== sucla2 (Succinate--CoA ligase), Xenopus tropicalis [A0A6I8SXD7] ==

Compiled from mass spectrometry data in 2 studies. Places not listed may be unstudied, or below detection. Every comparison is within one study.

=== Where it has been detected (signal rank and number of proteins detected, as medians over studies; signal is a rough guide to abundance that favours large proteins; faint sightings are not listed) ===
• embryo — #440 of 1900 (1 study)
• toe tip — #820 of 2300 (1 study)
• back skin — #920 of 2100 (1 study)
• toe tip with claw — #940 of 2100 (1 study)